Title: Protein abundance in vehicle-treated human HEK293T cells (1 to 244 of 7815)

Human HEK293T cells, an embryonic kidney-derived line that carries the SV40 large T antigen, were exposed to the DMSO vehicle for 24 hours. Whole-cell lysates were digested and profiled by data-independent acquisition mass spectrometry. These cells are the control for experiments with the neddylation inhibitor MLN4924.

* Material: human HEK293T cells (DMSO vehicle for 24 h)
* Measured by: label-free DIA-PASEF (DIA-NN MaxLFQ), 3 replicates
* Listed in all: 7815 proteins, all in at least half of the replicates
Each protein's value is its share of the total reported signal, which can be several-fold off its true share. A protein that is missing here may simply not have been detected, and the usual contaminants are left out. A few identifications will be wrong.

Tubulin beta chain (TUBB): 0.3%; Actin, cytoplasmic 1 (ACTB/ACTG1): 0.3%; Glyceraldehyde-3-phosphate dehydrogenase (GAPDH): 0.29%; D-3-phosphoglycerate dehydrogenase (PHGDH): 0.28%; Histone H2B type 1-K (H2BC12/H2BC12L/H2BC5/…): 0.28%; Histone H1.4 (H1-4): 0.27%; GTP-binding nuclear protein Ran (RAN): 0.26%; Heterogeneous nuclear ribonucleoprotein U (HNRNPU): 0.26%; Macrophage migration inhibitory factor (MIF): 0.26%; Creatine kinase B-type (CKB): 0.26%.
Histone H4 (H4C1): 0.25%; Heat shock 70 kDa protein 1A (HSPA1A/HSPA1B): 0.25%; Thioredoxin (TXN): 0.25%; ADP/ATP translocase 2 (SLC25A5): 0.24%; Large ribosomal subunit protein eL6 (RPL6): 0.24%; L-lactate dehydrogenase B chain (LDHB): 0.24%; Heat shock protein HSP 90-alpha (HSP90AA1): 0.24%; Alpha-enolase (ENO1): 0.24%; Eukaryotic initiation factor 4A-I (EIF4A1): 0.24%; Heat shock cognate 71 kDa protein (HSPA8): 0.23%.
Heterogeneous nuclear ribonucleoproteins A2/B1 (HNRNPA2B1): 0.22%; Histone H2B type 3-B (H2BC26): 0.22%; L-lactate dehydrogenase A chain (LDHA): 0.21%; Histone H2A type 1 (H2AC11/H2AC7/H2AC12/…): 0.21%; Poly [ADP-ribose] polymerase 1 (PARP1): 0.21%; Probable ATP-dependent RNA helicase DDX5 (DDX5): 0.21%; Pyruvate kinase PKM (PKM): 0.21%; Peptidyl-prolyl cis-trans isomerase A (PPIA): 0.21%; X-ray repair cross-complementing protein 5 (XRCC5): 0.2%; Heterogeneous nuclear ribonucleoproteins C1/C2 (HNRNPC): 0.2%.
ATP synthase F(1) complex subunit alpha, mitochondrial (ATP5F1A): 0.2%; Clathrin heavy chain 1 (CLTC): 0.2%; Eukaryotic translation initiation factor 5A-1 (EIF5A): 0.2%; Elongation factor 2 (EEF2): 0.2%; Vimentin (VIM): 0.2%; Plastin-3 (PLS3): 0.2%; Heat shock protein 75 kDa, mitochondrial (TRAP1): 0.2%; Calnexin (CANX): 0.2%; Heterogeneous nuclear ribonucleoprotein A1 (HNRNPA1): 0.2%; Elongation factor 1-gamma (EEF1G): 0.19%.
Heterogeneous nuclear ribonucleoprotein M (HNRNPM): 0.19%; T-complex protein 1 subunit theta (CCT8): 0.19%; Elongation factor 1-alpha 1 (EEF1A1): 0.19%; Small ribosomal subunit protein uS3 (RPS3): 0.19%; 60 kDa heat shock protein, mitochondrial (HSPD1): 0.19%; T-complex protein 1 subunit gamma (CCT3): 0.19%; Small ribosomal subunit protein uS4 (RPS9): 0.18%; Spliceosome RNA helicase DDX39B (DDX39B): 0.18%; Ubiquitin-ribosomal protein eS31 fusion protein (RPS27A): 0.18%; Endoplasmic reticulum chaperone BiP (HSPA5): 0.18%.
Poly(rC)-binding protein 2 (PCBP2): 0.18%; Nucleoside diphosphate kinase A (NME1): 0.18%; Endoplasmin (HSP90B1): 0.18%; Calreticulin (CALR): 0.17%; Serine/arginine-rich splicing factor 3 (SRSF3): 0.17%; Regulator of chromosome condensation (RCC1): 0.17%; Peroxiredoxin-1 (PRDX1): 0.17%; Heat shock protein HSP 90-beta (HSP90AB1): 0.17%; Tubulin alpha-1C chain (TUBA1C): 0.17%; Histone-binding protein RBBP7 (RBBP7): 0.17%.
Malate dehydrogenase, mitochondrial (MDH2): 0.17%; Polyadenylate-binding protein 1 (PABPC1): 0.17%; Non-selective voltage-gated ion channel VDAC1 (VDAC1): 0.16%; Large ribosomal subunit protein eL18 (RPL18): 0.16%; Polypyrimidine tract-binding protein 1 (PTBP1): 0.16%; Stress-70 protein, mitochondrial (HSPA9): 0.16%; Glutathione S-transferase P (GSTP1): 0.16%; ATP synthase F(1) complex subunit beta, mitochondrial (ATP5F1B): 0.16%; Large ribosomal subunit protein uL3 (RPL3): 0.16%; Small ribosomal subunit protein eS8 (RPS8): 0.16%.
Triosephosphate isomerase (TPI1): 0.16%; Isoleucine--tRNA ligase, cytoplasmic (IARS1): 0.16%; Peroxiredoxin-2 (PRDX2): 0.15%; Large ribosomal subunit protein uL4 (RPL4): 0.15%; Heterogeneous nuclear ribonucleoprotein A3 (HNRNPA3): 0.15%; Heterogeneous nuclear ribonucleoprotein K (HNRNPK): 0.15%; Small ribosomal subunit protein RACK1 (RACK1): 0.15%; Beta-actin-like protein 2 (ACTBL2): 0.15%; Large ribosomal subunit protein eL14 (RPL14): 0.15%; Heterogeneous nuclear ribonucleoprotein D-like (HNRNPDL): 0.15%.
RNA binding motif protein, X-linked-like-1 (RBMXL1): 0.15%; Nucleolin (NCL): 0.15%; Interleukin enhancer-binding factor 3 (ILF3): 0.15%; Peroxiredoxin-6 (PRDX6): 0.15%; Peptidyl-prolyl cis-trans isomerase B (PPIB): 0.15%; Phosphoglycerate kinase 1 (PGK1): 0.14%; Large ribosomal subunit protein uL30 (RPL7): 0.14%; Prohibitin 1 (PHB1): 0.14%; Hydroxyacyl-coenzyme A dehydrogenase, mitochondrial (HADH): 0.14%; Membrane-associated progesterone receptor component 1 (PGRMC1): 0.14%.
ATP-dependent RNA helicase A (DHX9): 0.14%; Profilin-1 (PFN1): 0.14%; Small ribosomal subunit protein uS11 (RPS14): 0.14%; Heterogeneous nuclear ribonucleoprotein D0 (HNRNPD): 0.14%; Protein disulfide-isomerase (P4HB): 0.14%; Acidic leucine-rich nuclear phosphoprotein 32 family member B (ANP32B): 0.14%; Small ribosomal subunit protein uS5 (RPS2): 0.14%; Serine hydroxymethyltransferase, mitochondrial (SHMT2): 0.14%; Small ribosomal subunit protein uS13 (RPS18): 0.14%; Ezrin (EZR): 0.14%.
Protein disulfide-isomerase A4 (PDIA4): 0.14%; Large ribosomal subunit protein uL6 (RPL9): 0.14%; Thioredoxin-dependent peroxide reductase, mitochondrial (PRDX3): 0.13%; Fructose-bisphosphate aldolase A (ALDOA): 0.13%; C-1-tetrahydrofolate synthase, cytoplasmic (MTHFD1): 0.13%; Serine/arginine-rich splicing factor 6 (SRSF6): 0.13%; ATP-dependent RNA helicase DDX3X (DDX3X): 0.13%; Ras-related protein Rab-10 (RAB10): 0.13%; RuvB-like 1 (RUVBL1): 0.13%; Superoxide dismutase [Cu-Zn] (SOD1): 0.13%.
Staphylococcal nuclease domain-containing protein 1 (SND1): 0.13%; Poly(rC)-binding protein 1 (PCBP1): 0.13%; Small ribosomal subunit protein uS9 (RPS16): 0.13%; Malate dehydrogenase, cytoplasmic (MDH1): 0.13%; 14-3-3 protein zeta/delta (YWHAZ): 0.13%; Splicing factor U2AF 65 kDa subunit (U2AF2): 0.13%; 14-3-3 protein epsilon (YWHAE): 0.13%; ADP-ribosylation factor 5 (ARF5): 0.12%; Glutathione S-transferase omega-1 (GSTO1): 0.12%; Annexin A5 (ANXA5): 0.12%.
Protein SET (SET): 0.12%; Dolichyl-diphosphooligosaccharide--protein glycosyltransferase 48 kDa subunit (DDOST): 0.12%; X-ray repair cross-complementing protein 6 (XRCC6): 0.12%; Nucleosome assembly protein 1-like 1 (NAP1L1): 0.12%; Small ribosomal subunit protein uS8 (RPS15A): 0.12%; Alpha-actinin-4 (ACTN4): 0.12%; Asparagine synthetase [glutamine-hydrolyzing] (ASNS): 0.12%; Complement component 1 Q subcomponent-binding protein, mitochondrial (C1QBP): 0.12%; Peptidyl-prolyl cis-trans isomerase FKBP4 (FKBP4): 0.12%; Protein disulfide-isomerase A3 (PDIA3): 0.12%.
Aldo-keto reductase family 1 member A1 (AKR1A1): 0.12%; Large ribosomal subunit protein uL13 (RPL13A): 0.12%; ATP-dependent RNA helicase DDX1 (DDX1): 0.12%; Non-selective voltage-gated ion channel VDAC2 (VDAC2): 0.12%; Adenosylhomocysteinase (AHCY): 0.12%; Acetyl-CoA acetyltransferase, mitochondrial (ACAT1): 0.11%; Nucleoside diphosphate kinase B (NME2): 0.11%; Stress-induced-phosphoprotein 1 (STIP1): 0.11%; T-complex protein 1 subunit beta (CCT2): 0.11%; Small ribosomal subunit protein uS2 (RPSA): 0.11%.
Large ribosomal subunit protein eL22 (RPL22): 0.11%; Tubulin alpha-4A chain (TUBA4A): 0.11%; Small nuclear ribonucleoprotein Sm D3 (SNRPD3): 0.11%; Large ribosomal subunit protein uL1 (RPL10A): 0.11%; Small ribosomal subunit protein eS4, X isoform (RPS4X): 0.11%; Proliferation-associated protein 2G4 (PA2G4): 0.11%; Heterogeneous nuclear ribonucleoprotein H (HNRNPH1): 0.11%; RNA-binding protein FUS (FUS): 0.11%; Aspartate--tRNA ligase, cytoplasmic (DARS1): 0.11%; Lysosome-associated membrane glycoprotein 2 (LAMP2): 0.11%.
Small ribosomal subunit protein eS1 (RPS3A): 0.11%; Matrin-3 (MATR3): 0.11%; Protein arginine N-methyltransferase 1 (PRMT1): 0.11%; Rab GDP dissociation inhibitor beta (GDI2): 0.11%; Protein disulfide-isomerase A6 (PDIA6): 0.11%; Small ribosomal subunit protein eS6 (RPS6): 0.11%; D-dopachrome decarboxylase (DDT): 0.11%; Small ribosomal subunit protein uS12 (RPS23): 0.11%; Large ribosomal subunit protein uL10 (RPLP0): 0.11%; Hypoxanthine-guanine phosphoribosyltransferase (HPRT1): 0.11%.
Heterogeneous nuclear ribonucleoprotein Q (SYNCRIP): 0.11%; F-actin-capping protein subunit beta (CAPZB): 0.11%; 10 kDa heat shock protein, mitochondrial (HSPE1): 0.11%; F-actin-capping protein subunit alpha-1 (CAPZA1): 0.11%; T-complex protein 1 subunit alpha (TCP1): 0.11%; Eukaryotic translation initiation factor 3 subunit C-like protein (EIF3CL/EIF3C): 0.11%; Spermidine synthase (SRM): 0.1%; Histone H3-7 (H3-7): 0.1%; T-complex protein 1 subunit delta (CCT4): 0.1%; Heterogeneous nuclear ribonucleoprotein A/B (HNRNPAB): 0.1%.
Citrate synthase, mitochondrial (CS): 0.1%; Ubiquitin-like modifier-activating enzyme 1 (UBA1): 0.1%; Nucleolar RNA helicase 2 (DDX21): 0.1%; T-complex protein 1 subunit epsilon (CCT5): 0.1%; High mobility group protein B1 (HMGB1): 0.1%; Proteasome subunit alpha type-6 (PSMA6): 0.1%; Prostaglandin E synthase 3 (PTGES3): 0.1%; Insulin-like growth factor 2 mRNA-binding protein 1 (IGF2BP1): 0.1%; Fructose-bisphosphate aldolase C (ALDOC): 0.1%; Prohibitin-2 (PHB2): 0.1%.
Probable ATP-dependent RNA helicase DDX17 (DDX17): 0.1%; Heterogeneous nuclear ribonucleoprotein H2 (HNRNPH2): 0.1%; Large ribosomal subunit protein uL18 (RPL5): 0.1%; Phosphoserine aminotransferase (PSAT1): 0.1%; Exportin-2 (CSE1L): 0.099%; Pyruvate dehydrogenase E1 component subunit alpha, somatic form, mitochondrial (PDHA1): 0.098%; ATP synthase F(1) complex subunit gamma, mitochondrial (ATP5F1C): 0.098%; Neutral alpha-glucosidase AB (GANAB): 0.098%; Pyrroline-5-carboxylate reductase 1, mitochondrial (PYCR1): 0.097%; Transmembrane emp24 domain-containing protein 9 (TMED9): 0.097%.
DNA replication licensing factor MCM2 (MCM2): 0.097%; Fatty acid synthase (FASN): 0.097%; Platelet-activating factor acetylhydrolase IB subunit alpha2 (PAFAH1B2): 0.097%; General transcription factor II-I (GTF2I): 0.096%; Eukaryotic translation initiation factor 3 subunit G (EIF3G): 0.096%; 14-3-3 protein theta (YWHAQ): 0.096%; Heterogeneous nuclear ribonucleoprotein R (HNRNPR): 0.096%; Small ribosomal subunit protein eS7 (RPS7): 0.095%; 26S proteasome non-ATPase regulatory subunit 6 (PSMD6): 0.095%; T-complex protein 1 subunit zeta (CCT6A): 0.095%.
Large ribosomal subunit protein eL8 (RPL7A): 0.095%; Amino acid transporter heavy chain SLC3A2 (SLC3A2): 0.095%; Platelet-activating factor acetylhydrolase IB subunit alpha1 (PAFAH1B3): 0.095%; Lamin-B1 (LMNB1): 0.094%; Dolichyl-diphosphooligosaccharide--protein glycosyltransferase subunit 1 (RPN1): 0.094%; Transforming protein RhoA (RHOA): 0.094%; Non-selective voltage-gated ion channel VDAC3 (VDAC3): 0.093%; ATP-citrate synthase (ACLY): 0.093%; Filamin-A (FLNA): 0.093%; DNA replication licensing factor MCM5 (MCM5): 0.093%.
Large ribosomal subunit protein uL15 (RPL27A): 0.093%; T-complex protein 1 subunit eta (CCT7): 0.092%; Heterogeneous nuclear ribonucleoprotein L (HNRNPL): 0.091%; rRNA 2'-O-methyltransferase fibrillarin (FBL): 0.091%; Importin-4 (IPO4): 0.091%; Inosine-5'-monophosphate dehydrogenase 2 (IMPDH2): 0.09%; Splicing factor 3B subunit 3 (SF3B3): 0.09%; Non-POU domain-containing octamer-binding protein (NONO): 0.09%; Serine--tRNA ligase, cytoplasmic (SARS1): 0.09%; Carbonic anhydrase 2 (CA2): 0.089%.
Transcription intermediary factor 1-beta (TRIM28): 0.089%; Aminoacyl tRNA synthase complex-interacting multifunctional protein 2 (AIMP2): 0.089%; Large ribosomal subunit protein uL14 (RPL23): 0.089%; Importin subunit beta-1 (KPNB1): 0.089%; Ornithine aminotransferase, mitochondrial (OAT): 0.089%; ATP synthase F(0) complex subunit g, mitochondrial (ATP5MG): 0.088%; Transformer-2 protein homolog alpha (TRA2A): 0.088%; Thioredoxin domain-containing protein 5 (TXNDC5): 0.088%; Importin-5 (IPO5): 0.087%; Asparagine--tRNA ligase, cytoplasmic (NARS1): 0.087%.
Large ribosomal subunit protein eL20 (RPL18A): 0.087%; Purine nucleoside phosphorylase (PNP): 0.086%; Adenylate kinase 2, mitochondrial (AK2): 0.086%; Histone-binding protein RBBP4 (RBBP4): 0.086%; Rho GDP-dissociation inhibitor 1 (ARHGDIA): 0.085%; ATP synthase F(0) complex subunit f, mitochondrial (ATP5MF): 0.085%; Leucine-rich repeat-containing protein 59 (LRRC59): 0.084%; Proliferating cell nuclear antigen (PCNA): 0.084%; Myb-binding protein 1A (MYBBP1A): 0.084%; Rho-related GTP-binding protein RhoB (RHOB): 0.084%.
Delta-1-pyrroline-5-carboxylate synthase (ALDH18A1): 0.084%; Lamina-associated polypeptide 2, isoform alpha (TMPO): 0.083%; Transmembrane emp24 domain-containing protein 10 (TMED10): 0.083%; Interleukin enhancer-binding factor 2 (ILF2): 0.083%.

The most abundant proteins are the usual core of a proliferating cultured cell: translation elongation factors, cytoskeletal actin and tubulin, glycolytic enzymes, histones, hnRNPs and chaperones. Creatine kinase B ranks near the top, which fits the neuronal-like expression pattern known for HEK293-derived cells. Values are each protein's share of the total measured protein signal, not absolute amounts.